Title: Proteome of canine mammary tumour tissue from dog patients [1-510 of 2043]

Pieces of primary mammary tumours were removed surgically from female dogs, snap-frozen and extracted whole for label-free shotgun proteomics. Dogs develop spontaneous mammary tumours that resemble human breast cancer in many clinical and molecular respects. Parts of the same tumours were also used to grow tumoroids in a basement-membrane matrix as a preclinical model.

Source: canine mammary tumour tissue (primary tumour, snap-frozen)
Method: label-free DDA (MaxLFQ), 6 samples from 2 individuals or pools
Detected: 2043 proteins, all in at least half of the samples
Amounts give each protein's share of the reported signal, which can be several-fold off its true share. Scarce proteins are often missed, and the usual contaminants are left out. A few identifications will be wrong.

Albumin (ALB): 88000 ppm; Uncharacterized protein (ACTG1): 33000 ppm; Uncharacterized protein (LMNA): 29000 ppm; Vimentin (VIM): 28000 ppm; Collagen type VI alpha 3 chain (COL6A3): 24000 ppm; Septin 9 (SEPTIN9): 20000 ppm; Histone H2A (H2AC18): 14000 ppm; Uncharacterized protein (LOC609402): 12000 ppm; Annexin A2 (ANXA2): 12000 ppm; Actin alpha 2, smooth muscle (ACTA2): 11000 ppm; Collagen type XIV alpha 1 chain (COL14A1): 9500 ppm.
Plectin (PLEC): 8900 ppm; Uncharacterized protein (FBN1): 8900 ppm; Filamin A (FLNA): 8600 ppm; Apolipoprotein A-I (APOA1): 8100 ppm; Actin-depolymerizing factor (GSN): 7600 ppm; C3-beta-c (C3): 6900 ppm; ATP synthase subunit beta (ATP5F1B): 6900 ppm; Decorin (DCN): 6400 ppm; Tropomyosin 3 (TPM3): 6300 ppm; Biglycan (BGN): 6000 ppm; Collagen type VI alpha 1 chain (COL6A1): 5800 ppm.
Alpha-1-B glycoprotein (A1BG): 5800 ppm; Myosin-9 (MYH9): 5700 ppm; Beta-1 metal-binding globulin (TF): 5500 ppm; Tubulin alpha chain (LOC610636): 5400 ppm; Lumican (LUM): 5400 ppm; Fibronectin (FN1): 5400 ppm; Myosin heavy chain 11 (MYH11): 5300 ppm; Ferritin light chain (FTL): 5200 ppm; Tubulin beta chain (TUBB4B): 4900 ppm; Transketolase (TKT): 4800 ppm; Glyceraldehyde-3-phosphate dehydrogenase (GAPDH): 4700 ppm.
Heat shock protein beta-1 (HSPB1): 4700 ppm; Uncharacterized protein (LTF): 4500 ppm; Heparan sulfate proteoglycan 2 (HSPG2): 4500 ppm; ATP synthase subunit alpha (ATP5F1A): 4400 ppm; Dipeptidyl peptidase 1 (CTSC): 4200 ppm; Capping actin protein, gelsolin like (CAPG): 4000 ppm; Purine nucleoside phosphorylase (PNP): 3900 ppm; Spectrin beta chain (SPTBN1): 3900 ppm; Transgelin (TAGLN): 3900 ppm; Spectrin alpha, non-erythrocytic 1 (SPTAN1): 3900 ppm; Histone H4 (H4C7): 3800 ppm.
Uncharacterized protein (E2RCC8): 3800 ppm; Mimecan (OGN): 3800 ppm; Collagen type XII alpha 1 chain (COL12A1): 3800 ppm; Fructose-bisphosphate aldolase (ALDOA): 3700 ppm; Fibulin-5 (FBLN5): 3600 ppm; Actinin alpha 4 (ACTN4): 3500 ppm; Catalase (CAT): 3400 ppm; Phosphoglycerate mutase (PGAM1): 3400 ppm; Tenascin XB (TNXB): 3300 ppm; Pyruvate kinase (PKM): 3200 ppm; FERM domain-containing protein (EZR): 3100 ppm.
Clathrin heavy chain (CLTC): 3100 ppm; Ferritin heavy chain (FTH1): 3000 ppm; Peptidyl-prolyl cis-trans isomerase (F1PK62): 2900 ppm; C4a anaphylatoxin (A0A5F4D5S2): 2800 ppm; Collagen alpha-2(I) chain (COL1A2): 2700 ppm; Heat shock protein 90 alpha family class A member 1 (HSP90AA1): 2600 ppm; Plasma retinol-binding protein (RBP4): 2600 ppm; Uncharacterized protein (DPT): 2600 ppm; Annexin (ANXA1): 2600 ppm; Peroxiredoxin-6 (PRDX6): 2600 ppm; Heterogeneous nuclear ribonucleoprotein H1 (HNRNPH1): 2500 ppm.
Clusterin (CLU): 2500 ppm; Metavinculin (VCL): 2500 ppm; Heterogeneous nuclear ribonucleoprotein M (HNRNPM): 2400 ppm; GLOBIN domain-containing protein (LOC100855540): 2400 ppm; Haptoglobin (HP): 2400 ppm; IQ motif containing GTPase activating protein 1 (IQGAP1): 2300 ppm; Proline and arginine rich end leucine rich repeat protein (PRELP): 2300 ppm; Heat shock protein family A (Hsp70) member 8 (HSPA8): 2300 ppm; Protein disulfide-isomerase (PDIA3): 2300 ppm; Moesin (MSN): 2200 ppm; Carboxylic ester hydrolase (CES5A): 2200 ppm.
Myosin heavy chain 14 (MYH14): 2200 ppm; L-lactate dehydrogenase (LDHA): 2200 ppm; Fibrinogen beta chain (FGB): 2100 ppm; Lactadherin (MFGE8): 2000 ppm; Dynein cytoplasmic 1 heavy chain 1 (DYNC1H1): 2000 ppm; Splicing factor proline and glutamine rich (SFPQ): 2000 ppm; Annexin (ANXA6): 2000 ppm; Peroxiredoxin-1 (PRDX1): 2000 ppm; Glucosidase II alpha subunit (GANAB): 2000 ppm; Heterogeneous nuclear ribonucleoprotein K (HNRNPK): 1900 ppm; Alpha-1,4 glucan phosphorylase (PYGB): 1900 ppm.
Apolipoprotein E (APOE): 1900 ppm; Superoxide dismutase (SOD3): 1900 ppm; EGF containing fibulin extracellular matrix protein 1 (EFEMP1): 1900 ppm; Amyloid beta precursor protein binding family B member 1 (APBB1): 1900 ppm; 3-hydroxyacyl-[acyl-carrier-protein] dehydratase (FASN): 1800 ppm; Heat shock protein 90 alpha family class B member 1 (HSP90AB1): 1800 ppm; Biliverdin reductase B (BLVRB): 1800 ppm; Thrombospondin 1 (THBS1): 1800 ppm; Ubiquitin-activating enzyme E1 (UBA1): 1800 ppm; Actinin alpha 1 (ACTN1): 1700 ppm; Asporin (ASPN): 1700 ppm.
Talin 1 (TLN1): 1700 ppm; Heterogeneous nuclear ribonucleoproteins A2/B1 (HNRNPA2B1): 1700 ppm; Aspartate aminotransferase (GOT2): 1700 ppm; Uncharacterized protein (MYL12B): 1700 ppm; Uncharacterized protein (LOC491817): 1700 ppm; Ig-like domain-containing protein (A0A5F4BTN9): 1700 ppm; Periplakin (PPL): 1600 ppm; 15S Mg(2+)-ATPase p97 subunit (VCP): 1600 ppm; Heat shock 70 kDa protein 1 (HSPA1): 1600 ppm; Eukaryotic translation elongation factor 2 (EEF2): 1600 ppm; Ubiquinol-cytochrome c reductase core protein 1 (UQCRC1): 1600 ppm.
Calponin (CNN1): 1600 ppm; LDL receptor related protein 1 (LRP1): 1600 ppm; Myoferlin (MYOF): 1600 ppm; Glucose-6-phosphate 1-dehydrogenase (G6PD): 1600 ppm; Tripeptidyl-peptidase 1 (TPP1): 1600 ppm; Dihydropyrimidinase-related protein 2 (DPYSL2): 1500 ppm; Beta-2-glycoprotein 1 (APOH): 1500 ppm; Peptidase D (PEPD): 1500 ppm; Protein phosphatase 6 regulatory subunit 2 (PPP6R2): 1500 ppm; IF rod domain-containing protein (KRT89): 1500 ppm; Aspartyl aminopeptidase (DNPEP): 1500 ppm.
Annexin (ANXA4): 1500 ppm; Galectin-3 (LGALS3): 1400 ppm; Annexin (ANXA5): 1400 ppm; DLA class I alpha chain (DLA88): 1400 ppm; Hexokinase (HK1): 1400 ppm; Transgelin (TAGLN2): 1400 ppm; Potassium channel tetramerization domain containing 12 (KCTD12): 1400 ppm; Ig-like domain-containing protein (A0A5F4CWK7): 1400 ppm; RNA helicase (SENP3): 1400 ppm; IF rod domain-containing protein (KRT18): 1400 ppm; Promyelocytic leukemia (PML): 1300 ppm.
Tyrosine 3-monooxygenase/tryptophan 5-monooxygenase activation protein epsilon (YWHAE): 1300 ppm; Arp2/3 complex 34 kDa subunit (ARPC2): 1300 ppm; Catenin beta-1 (CTNNB1): 1300 ppm; Endoplasmin (HSP90B1): 1300 ppm; Laminin subunit beta 2 (LAMB2): 1300 ppm; Antithrombin-III (SERPINC1): 1300 ppm; Filamin B (FLNB): 1300 ppm; RNA helicase (DDX17): 1300 ppm; CD44 antigen (CD44): 1200 ppm; Prohibitin (PHB2): 1200 ppm; Fibrinogen alpha chain (FGA): 1200 ppm.
Calcyphosin (CAPS): 1200 ppm; 40S ribosomal protein SA (RPSA): 1200 ppm; Basal cell adhesion molecule (BCAM): 1200 ppm; Microfibril associated protein 2 (MFAP2): 1200 ppm; Coagulation factor XIII A chain (F13A1): 1200 ppm; Sodium/potassium-transporting ATPase subunit alpha-1 (ATP1A1): 1200 ppm; Amine oxidase (AOC3): 1200 ppm; EH domain containing 2 (EHD2): 1100 ppm; Fibulin-1 (FBLN1): 1100 ppm; Valyl-tRNA synthetase (VARS1): 1100 ppm; Eukaryotic translation initiation factor 3 subunit A (EIF3A): 1100 ppm.
Spliceosome RNA helicase DDX39B (DDX39B): 1100 ppm; Succinate dehydrogenase [ubiquinone] flavoprotein subunit, mitochondrial (SDHA): 1100 ppm; Lymphocyte cytosolic protein 1 (LCP1): 1100 ppm; Annexin (ANXA8L1): 1100 ppm; Collagen alpha-1(I) chain (COL1A1): 1100 ppm; Prothrombin (F2): 1100 ppm; Caveolae associated protein 3 (CAVIN3): 1000 ppm; Selenium binding protein 1 (SELENBP1): 1000 ppm; Fascin actin-bundling protein 1 (FSCN1): 1000 ppm; Lamin B2 (LMNB2): 1000 ppm; Ribosomal protein S5 (RPS5): 1000 ppm.
Rho GDP dissociation inhibitor alpha (ARHGDIA): 1000 ppm; Histone H2B (H2BC12): 980 ppm; Actin beta like 2 (ACTBL2): 980 ppm; Cytochrome P450 family 1 subfamily B member 1 (CYP1B1): 970 ppm; Agrin (AGRN): 960 ppm; Aldehyde dehydrogenase 1 family member A3 (ALDH1A3): 960 ppm; Myosin IC (MYO1C): 950 ppm; Protein disulfide isomerase family A member 6 (PDIA6): 950 ppm; Tubulin beta chain (TUBB): 950 ppm; Uncharacterized protein (LOC610164): 950 ppm; Aldehyde dehydrogenase 9 family member A1 (ALDH9A1): 930 ppm.
Propionate--CoA ligase (ACSS1): 920 ppm; Dihydrolipoyl dehydrogenase, mitochondrial (DLD): 920 ppm; Transforming growth factor-beta-induced protein ig-h3 (TGFBI): 910 ppm; Aconitate hydratase, mitochondrial (ACO2): 910 ppm; Collagen type IV alpha 1 chain (COL4A1): 910 ppm; G protein subunit beta 2 (GNB2): 910 ppm; Coronin (CORO1B): 890 ppm; Non-POU domain containing octamer binding (NONO): 890 ppm; 78 kDa glucose-regulated protein (HSPA5): 880 ppm; Arginyl aminopeptidase (RNPEP): 880 ppm; Prohibitin (PHB): 880 ppm.
Pyruvate carboxylase (PC): 850 ppm; Elongation factor 1-gamma (EEF1G): 850 ppm; Myeloperoxidase (MPO): 850 ppm; Tropomyosin 2 (TPM2): 840 ppm; Septin-2 (SEPTIN2): 840 ppm; Elongation factor Tu (TUFM): 840 ppm; Protein disulfide-isomerase A4 (PDIA4): 830 ppm; Nuclear autoantigenic sperm protein (NASP): 830 ppm; Small ribosomal subunit protein uS13 (RPS18): 830 ppm; Uncharacterized protein (MYL6): 830 ppm; Dicarbonyl and L-xylulose reductase (DCXR): 820 ppm.
Uncharacterized protein (HADHB): 810 ppm; Myosin light chain kinase, smooth muscle (MYLK): 810 ppm; Beta-lactoglobulin-2 (LGB2/LGB1): 810 ppm; Four and a half LIM domains 1 (FHL1): 810 ppm; Junction plakoglobin (JUP): 790 ppm; PDZ domain-containing protein (A0A5F4D8J3): 790 ppm; Actin-related protein 2/3 complex subunit 4 (ARPC4): 780 ppm; Annexin (ANXA3): 780 ppm; Guanine nucleotide-binding protein G(I)/G(S)/G(T) subunit beta-1 (GNB1): 780 ppm; Vasodilator-stimulated phosphoprotein (VASP): 770 ppm; Galectin (LGALS1): 770 ppm.
Endostatin domain-containing protein (A0A5F4DC46): 760 ppm; Uncharacterized protein (ARF3): 760 ppm; Fibrinogen gamma chain (FGG): 750 ppm; Desmin (DES): 750 ppm; Lamin B1 (LMNB1): 750 ppm; Transmembrane protein 43 (TMEM43): 730 ppm; Proteasome subunit alpha type (PSMA1): 730 ppm; Calcium-activated neutral proteinase 1 (CAPN1): 730 ppm; Sidoreflexin (SFXN3): 720 ppm; Nuclear mitotic apparatus protein 1 (NUMA1): 720 ppm; 14-3-3 protein theta (YWHAQ): 720 ppm.
Protein phosphatase 2 scaffold subunit Aalpha (PPP2R1A): 710 ppm; Tubulin tyrosine ligase like 12 (TTLL12): 710 ppm; Eukaryotic translation elongation factor 1 delta (EEF1D): 710 ppm; Progesterone receptor membrane component 1 (PGRMC1): 710 ppm; Catenin alpha 1 (CTNNA1): 700 ppm; Extended synaptotagmin 1 (ESYT1): 700 ppm; Annexin (ANXA11): 700 ppm; Electron transfer flavoprotein subunit beta (ETFB): 700 ppm; Adenosylhomocysteinase (AHCY): 690 ppm; Kininogen 1 (KNG1): 690 ppm; Solute carrier family 25 member 5 (SLC25A5): 690 ppm.
Phosphoglucomutase 2 (PGM2): 690 ppm; Ribonuclease A family member 4 (RNASE4): 680 ppm; Elongation factor 1-alpha (EEF1A1): 670 ppm; Cytochrome c oxidase subunit 2 (MT-CO2): 670 ppm; Plasminogen (PLG): 670 ppm; Synaptic functional regulator FMR1 (FMR1): 660 ppm; Dolichyl-diphosphooligosaccharide--protein glycosyltransferase 48 kDa subunit (DDOST): 660 ppm; Uncharacterized protein (CFH): 660 ppm; Platelet activating factor acetylhydrolase 1b catalytic subunit 3 (PAFAH1B3): 660 ppm; Interleukin enhancer binding factor 3 (ILF3): 660 ppm; Galectin-3-binding protein (CANT1): 660 ppm.
Uncharacterized protein (LOC477699): 660 ppm; Coatomer subunit beta (COPB2): 650 ppm; Coronin (CORO1C): 640 ppm; CCT-alpha (TCP1): 640 ppm; Abhydrolase domain containing 14B (ABHD14B): 640 ppm; SH3 domain binding glutamate rich protein like 3 (SH3BGRL3): 640 ppm; Annexin (ANXA7): 640 ppm; Serine/arginine-rich splicing factor 1 (SRSF1): 630 ppm; Small ribosomal subunit protein uS3 (RPS3): 630 ppm; RNA helicase (DHX9): 630 ppm; Ethylmalonyl-CoA decarboxylase 1 (ECHDC1): 630 ppm.
Clathrin light chain (CLTA): 630 ppm; Nucleophosmin (NPM1): 620 ppm; Acyl-CoA dehydrogenase very long chain (ACADVL): 620 ppm; Aspartate--tRNA ligase, cytoplasmic (DARS1): 620 ppm; Isocitrate dehydrogenase (IDH3A): 620 ppm; Protein-arginine deiminase (PADI2): 620 ppm; KH-type splicing regulatory protein (KHSRP): 620 ppm; Tropomyosin 4 (TPM4): 620 ppm; Citrate synthase (CS): 610 ppm; N-acetylneuraminate synthase (NANS): 610 ppm; Latent transforming growth factor beta binding protein 4 (LTBP4): 610 ppm.
Coronin (CORO1A): 600 ppm; Calcium-activated neutral proteinase 2 (CAPN2): 600 ppm; Heat shock protein family B (small) member 6 (HSPB6): 600 ppm; Catenin delta 1 (CTNND1): 600 ppm; Integrin-linked protein kinase (ILK): 590 ppm; Pyruvate dehydrogenase E1 component subunit alpha, somatic form (PDHA1): 590 ppm; Calcium-activated neutral proteinase small subunit (CAPNS1): 580 ppm; ATP-dependent 6-phosphofructokinase (PFKL): 570 ppm; Integrin subunit alpha M (ITGAM): 560 ppm; Receptor for activated C kinase 1 (RACK1): 560 ppm; 75 kDa glucose-regulated protein (HSPA9): 560 ppm.
LIM and SH3 domain protein 1 (LASP1): 560 ppm; Coatomer subunit alpha (COPA): 560 ppm; Angiotensin 1-10 (AGT): 560 ppm; 6-phosphogluconolactonase (PGLS): 560 ppm; Major vault protein (MVP): 560 ppm; Profilin (PFN1): 550 ppm; Serpin family F member 2 (SERPINF2): 550 ppm; Transforming protein RhoA (RHOA): 550 ppm; Heterogeneous nuclear ribonucleoprotein U (HNRNPU): 550 ppm; Glucose-6-phosphate isomerase (GPI): 540 ppm; Emerin (EMD): 540 ppm.
Atriopeptidase (MME): 540 ppm; UV excision repair protein RAD23 (RAD23B): 540 ppm; AP-2 complex subunit alpha (AP2A1): 540 ppm; Uncharacterized protein (LOC608055): 540 ppm; Ceruloplasmin (CP): 530 ppm; Karyopherin subunit beta 1 (KPNB1): 530 ppm; Collagen-binding protein (SERPINH1): 530 ppm; Sorcin (SRI): 530 ppm; Thioredoxin domain containing 5 (TXNDC5): 530 ppm; Niban apoptosis regulator 1 (NIBAN1): 530 ppm; 40S ribosomal protein S28 (RPS28): 530 ppm.
T-complex protein 1 subunit gamma (CCT3): 520 ppm; Myristoylated alanine rich protein kinase C substrate (MARCKS): 520 ppm; Aldo-keto reductase family 7 like (gene/pseudogene) (AKR7L): 520 ppm; Fibulin 2 (FBLN2): 520 ppm; Joining chain of multimeric IgA and IgM (JCHAIN): 520 ppm; Branched-chain-amino-acid aminotransferase (BCAT2): 520 ppm; Vesicular integral-membrane protein VIP36 (LMAN2): 520 ppm; Elastin microfibril interfacer 1 (EMILIN1): 520 ppm; Tankyrase 1 binding protein 1 (TNKS1BP1): 520 ppm; Ubiquinol-cytochrome c reductase core protein 2 (UQCRC2): 510 ppm; DEAD-box helicase 3 X-linked (DDX3X): 510 ppm.
Uncharacterized protein (MATR3): 510 ppm; MAPK activated protein kinase 5 (MAPKAPK5): 500 ppm; Chaperonin containing TCP1 subunit 5 (CCT5): 500 ppm; Cysteinylglycine-S-conjugate dipeptidase (LAP3): 500 ppm; Ribosomal_L16 domain-containing protein (RPL10): 500 ppm; Uncharacterized protein (PIGR): 500 ppm; Prostaglandin F2 receptor inhibitor (PTGFRN): 490 ppm; Coiled-coil and C2 domain containing 1A (CC2D1A): 480 ppm; Pre-mRNA-processing factor 19 (PRPF19): 480 ppm; Dihydrolipoyllysine-residue succinyltransferase component of 2-oxoglutarate dehydrogenase complex, mitochondrial (DLST): 480 ppm; Peptidylprolyl isomerase (FKBP1A): 480 ppm.
RuvB-like helicase (RUVBL2): 480 ppm; Collagen type XV alpha 1 chain (COL15A1): 470 ppm; Calumenin (FAM71F1): 470 ppm; Malate dehydrogenase (MDH2): 470 ppm; 26S proteasome non-ATPase regulatory subunit 5 (PSMD5): 470 ppm; 60 kDa chaperonin (HSPD1): 470 ppm; Cadherin-1 (CDH1): 470 ppm; Dolichyl-diphosphooligosaccharide--protein glycosyltransferase subunit 1 (RPN1): 470 ppm; C3/C5 convertase (CFB): 470 ppm; Prostacyclin synthase (PTGIS): 460 ppm; Serine/threonine-protein phosphatase (PPP2CB): 460 ppm.
Alpha-1,4 glucan phosphorylase (PYGL): 460 ppm; N-myc downstream-regulated gene 1 protein (NDRG1): 460 ppm; Rab GDP dissociation inhibitor alpha (GDI1): 460 ppm; Proteasome subunit beta (PSMB1): 460 ppm; Actin-related protein 2/3 complex subunit 3 (ARPC3): 460 ppm; Uncharacterized protein (MYADM): 450 ppm; Periostin (POSTN): 450 ppm; GDP-4-keto-6-deoxy-D-mannose-3,5-epimerase-4-reductase (GFUS): 450 ppm; 2-phospho-D-glycerate hydro-lyase (ENO2): 450 ppm; Vesicle amine transport 1 (VAT1): 450 ppm; Poly(A) binding protein cytoplasmic 1 (PABPC1): 450 ppm.
Leucine rich alpha-2-glycoprotein 1 (LRG1): 450 ppm; PRA1 family protein (ARL6IP5): 440 ppm; Myosin light chain 9 (MYL9): 440 ppm; Uncharacterized protein (SLC25A3): 440 ppm; Nucleobindin-1 (NUCB1): 440 ppm; Nucleoside diphosphate kinase A (NME1): 440 ppm; Ras-related protein Rab-7a (RAB7A): 440 ppm; Hydroxysteroid 17-beta dehydrogenase 10 (HSD17B10): 430 ppm; Cytochrome c oxidase polypeptide Va (COX5A): 430 ppm; Dynactin subunit 1 (DCTN1): 430 ppm; 6-phosphogluconate dehydrogenase, decarboxylating (PGD): 430 ppm.
Na(+)/H(+) exchange regulatory cofactor NHE-RF (SLC9A3R1): 430 ppm; Peroxiredoxin 2 (PRDX2): 430 ppm; Exportin 1 (XPO1): 430 ppm; Tensin 1 (TNS1): 430 ppm; Utrophin (UTRN): 430 ppm; Small nuclear ribonucleoprotein U5 subunit 200 (SNRNP200): 430 ppm; Thiosulfate sulfurtransferase like domain containing 1 (TSTD1): 430 ppm; Tubulointerstitial nephritis antigen like 1 (TINAGL1): 430 ppm; Serpin family B member 1 (SERPINB1): 420 ppm; Alpha(B)-crystallin (CRYAB): 420 ppm; Folate_rec domain-containing protein (FOLR2): 420 ppm.
CRK proto-oncogene, adaptor protein (CRK): 420 ppm; 26S proteasome non-ATPase regulatory subunit 2 (PSMD2): 410 ppm; Chloride intracellular channel protein (CLIC1): 410 ppm; Coatomer subunit delta (ARCN1): 410 ppm; HECT-type E3 ubiquitin transferase (HUWE1): 410 ppm; Isocitrate dehydrogenase (IDH2): 410 ppm; Complement C7 (C7): 410 ppm; Ribosome-binding protein 1 (RRBP1): 410 ppm; Protease inhibitor (SLPI): 410 ppm; Integrin beta (ITGB4): 410 ppm; Palladin, cytoskeletal associated protein (PALLD): 410 ppm.
Ras-related protein Rab-5C (RAB5C): 400 ppm; Phosphoglucomutase 5 (PGM5): 400 ppm; Transglutaminase 2 (TGM2): 400 ppm; Aspartate carbamoyltransferase (CAD): 400 ppm; Intercellular adhesion molecule 1 (ICAM1): 400 ppm; RNA binding motif protein 12 (RBM12): 400 ppm; 100 kDa coactivator (SND1): 390 ppm; Protein disulfide-isomerase (P4HB): 390 ppm; Coatomer subunit gamma (COPG1): 390 ppm; Alpha-2-HS-glycoprotein (AHSG): 390 ppm; 26S proteasome AAA-ATPase subunit RPT1 (PSMC2): 390 ppm.
Synaptotagmin binding cytoplasmic RNA interacting protein (SYNCRIP): 390 ppm; Peroxiredoxin 4 (PRDX4): 390 ppm; Triosephosphate isomerase (TPI1): 390 ppm; 40S ribosomal protein S21 (RPS21): 380 ppm; Polypyrimidine tract-binding protein 1 (PTBP1): 380 ppm; T-complex protein 1 subunit eta (LOC100856782): 380 ppm; H(+)-transporting two-sector ATPase (ATP6V1A): 380 ppm; Nicotinate phosphoribosyltransferase (NAPRT): 380 ppm; 40S ribosomal protein S4 (RPS4X): 380 ppm; Alpha-mannosidase (MAN2B1): 380 ppm; Programmed cell death 6 (PDCD6): 370 ppm.
Cadherin-13 (CDH13): 370 ppm; ABI family member 3 binding protein (ABI3BP): 370 ppm; ATP synthase F(0) complex subunit B1, mitochondrial (ATP5PB): 370 ppm; Uncharacterized protein (FUBP1): 370 ppm; Copine 3 (CPNE3): 370 ppm; Ubiquitin-ribosomal protein eL40 fusion protein (UBA52): 370 ppm; Cytoskeleton associated protein 4 (CKAP4): 370 ppm; Large ribosomal subunit protein eL15 (RPL15): 370 ppm; CCT-beta (CCT2): 370 ppm; Serine and arginine rich splicing factor 7 (SRSF7): 370 ppm; 15-oxoprostaglandin 13-reductase (PTGR1): 360 ppm.
Golgi apparatus protein 1 (GLG1): 360 ppm; Leukotriene A(4) hydrolase (LTA4H): 360 ppm; Serine and arginine rich splicing factor 3 (SRSF3): 360 ppm; von Willebrand factor (VWF): 360 ppm; KIAA1217: 360 ppm; Dimethylargininase (DDAH2): 360 ppm; Cathepsin D (CTSD): 360 ppm; Cytochrome c1 (CYC1): 360 ppm; Asparaginyl endopeptidase (LGMN): 360 ppm; Delta-aminolevulinic acid dehydratase (ALAD): 360 ppm; Glucosidase alpha, acid (GAA): 360 ppm.
Maltase-glucoamylase (MGAM): 360 ppm; Coatomer subunit beta (COPB1): 360 ppm; Very-long-chain enoyl-CoA reductase (TECR): 350 ppm; Adenylate kinase 2, mitochondrial (AK2): 350 ppm; Sad1 and UNC84 domain containing 2 (SUN2): 350 ppm; Hydroxysteroid 17-beta dehydrogenase 4 (HSD17B4): 350 ppm; Olfactomedin like 1 (OLFML1): 350 ppm; Olfactomedin like 3 (OLFML3): 350 ppm; Spectrin beta chain (SPTBN2): 350 ppm; Helix-destabilizing protein (HNRNPA1): 350 ppm; Heterogeneous nuclear ribonucleoprotein H3 (HNRNPH3): 350 ppm.
Cytochrome c oxidase subunit (LOC612644): 350 ppm; Septin 11 (SEPTIN11): 350 ppm; Ribonuclease inhibitor (RNH1): 340 ppm; Cell cycle and apoptosis regulator 2 (CCAR2): 340 ppm; Ras-related protein Rab-10 (RAB10): 340 ppm; Apolipoprotein A-IV (APOA4): 340 ppm; Transket_pyr domain-containing protein (OGDH): 340 ppm; Coiled-coil-helix-coiled-coil-helix domain containing 3 (CHCHD3): 340 ppm; Proteasome 26S subunit, ATPase 1 (PSMC1): 340 ppm; ATP-citrate synthase (ACLY): 340 ppm; 5-aminoimidazole-4-carboxamide ribonucleotide formyltransferase (ATIC): 340 ppm.
Proteasome subunit alpha type (PSMA3): 340 ppm; Citrate hydro-lyase (ACO1): 340 ppm; AE binding protein 1 (AEBP1): 340 ppm; Cdc42 GTPase-activating protein (ARHGAP1): 340 ppm; Sepiapterin reductase (SPR): 330 ppm; Neutrophil elastase (ELA2): 330 ppm; Dolichyl-diphosphooligosaccharide--protein glycosyltransferase subunit 2 (RPN2): 330 ppm; Guanine nucleotide-binding protein G(i) subunit alpha-2 (GNAI2): 330 ppm; Proteasome subunit beta (PSMB2): 330 ppm; Sm protein F (AMDHD1): 330 ppm; Cytochrome b-c1 complex subunit 6 (UQCRH): 330 ppm.
Fructose-bisphosphate aldolase (ALDOC): 330 ppm; Paraspeckle component 1 (PSPC1): 330 ppm; Trifunctional purine biosynthetic protein adenosine-3 (LOC100856570): 320 ppm; Phosphoglucomutase 1 (PGM1): 320 ppm; Peptidyl-prolyl cis-trans isomerase (CSNK1G1): 320 ppm; Polynucleotide kinase 3-phosphatase (PNKP): 320 ppm; Complement C5 (C5): 320 ppm; Tyrosine 3-monooxygenase/tryptophan 5-monooxygenase activation protein eta (YWHAH): 320 ppm; Ubiquitin carboxyl-terminal hydrolase (USP5): 320 ppm; Leucine rich repeat containing 47 (LRRC47): 320 ppm; Integrin subunit alpha 6 (ITGA6): 310 ppm.
Glycerol-3-phosphate dehydrogenase (GPD2): 310 ppm; DNA-(apurinic or apyrimidinic site) endonuclease (APEX1): 310 ppm; Adenine phosphoribosyltransferase (APRT): 310 ppm; Nipsnap homolog 2 (NIPSNAP2): 310 ppm; SEC31 homolog A, COPII coat complex component (SEC31A): 310 ppm; Serpin family B member 9 (SERPINB9): 310 ppm; Mitogen-activated protein kinase (MAPK1): 310 ppm; Proteasome 26S subunit, ATPase 5 (PSMC5): 310 ppm; Versican (VCAN): 310 ppm; Aminopeptidase (NPEPPS): 310 ppm; Calmodulin (CALM1): 310 ppm.
Eukaryotic translation initiation factor 3 subunit B (EIF3B): 300 ppm; AHNAK nucleoprotein (AHNAK): 300 ppm; Arsenite-resistance protein 2 (SRRT): 300 ppm; Vacuolar protein sorting-associated protein 35 (VPS35): 300 ppm; Aldehyde dehydrogenase 7 family member A1 (ALDH7A1): 300 ppm; Proteasome activator subunit 1 (PSME1): 300 ppm; Protein tyrosine kinase 7 (inactive) (PTK7): 300 ppm; Cytoplasmic FMR1-interacting protein (CYFIP1): 300 ppm; UPF1 RNA helicase and ATPase (UPF1): 300 ppm; Glycoprotein nmb (GPNMB): 290 ppm; Aminopeptidase N (ANPEP): 290 ppm.
ELAV-like protein (ELAVL1): 290 ppm; Thioredoxin domain-containing protein (PRDX3): 290 ppm; Beta-galactosidase (GLB1): 290 ppm; Fibromodulin (FMOD): 290 ppm; Proliferation-associated 2G4 (PA2G4): 290 ppm; Platelet activating factor acetylhydrolase 1b catalytic subunit 2 (PAFAH1B2): 290 ppm; Microtubule-associated protein (MAP4): 280 ppm; N-acylsphingosine amidohydrolase 1 (ASAH1): 280 ppm; Creatine kinase B-type (CKB): 280 ppm; Mitochondrial carrier 2 (MTCH2): 280 ppm; Uncharacterized protein (SLC29A1): 280 ppm.
Glutamine synthetase (GLUL): 280 ppm; Dipeptidyl peptidase 4 (DPP4): 280 ppm; ATP synthase peripheral stalk subunit OSCP (ATP5O): 280 ppm; Eukaryotic translation initiation factor 4B (EIF4B): 280 ppm; Glutamate dehydrogenase (F1Q2N5): 280 ppm; Hyaluronan and proteoglycan link protein 3 (HAPLN3): 280 ppm; Uncharacterized protein (EWSR1): 280 ppm; Eukaryotic translation initiation factor 3 subunit C (EIF3C): 280 ppm; AAA domain-containing protein (PSMC6): 280 ppm; Ubiquitinyl hydrolase 1 (OTUB1): 280 ppm; Low molecular weight cytosolic acid phosphatase (ACP1): 280 ppm.
Proteasome activator subunit 2 (PSME2): 270 ppm; U1 small nuclear ribonucleoprotein 70 kDa (SNRNP70): 270 ppm; EH domain containing 4 (EHD4): 270 ppm; Tapasin (TAPBP): 270 ppm.

Plasma proteins such as albumin, apolipoprotein A-I, transferrin and complement C3 rank high, reflecting blood retained in the resected tissue. Extracellular matrix components (collagens VI, XII and XIV, decorin, biglycan, lumican, fibulin-5) and contractile proteins typical of smooth muscle or myoepithelial cells (smooth muscle actin, myosin heavy chain 11, transgelin) are also prominent. This is bulk tissue, so stroma and blood contribute alongside the tumour cells. Values are each protein's share of the total measured intensity, not absolute amounts, and the six replicates come from only two dogs.